Title: ZMO0233 (SnoaL-like domain-containing protein), Zymomonas mobilis

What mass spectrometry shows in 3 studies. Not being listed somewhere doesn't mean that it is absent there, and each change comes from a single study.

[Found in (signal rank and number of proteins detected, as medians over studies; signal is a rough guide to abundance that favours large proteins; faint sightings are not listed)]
- cultured cells; rank 1100 of 1600 (1 study)

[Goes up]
- cell pellets of Zymomonas mobilis ZM4 expressing Caulobacter crescentus glycosyl hydrolase GH3 | cellobiose-adapted growth vs glucose growth | 2.5-fold (n=3)
- cell pellets of Zymomonas mobilis ZM4 expressing Caulobacter crescentus glycosyl hydrolase GH3 | sucrose-adapted growth vs glucose growth | 1.5-fold (n=3)
- Zymomonas mobilis ZM4 cultures grown anaerobically | 0.1 M isobutanol vs untreated minimal medium | 1.6-fold (n=4)
- Zymomonas mobilis ZM4 cultures grown anaerobically | 0.15 M isobutanol vs untreated minimal medium | 3.4-fold (n=4)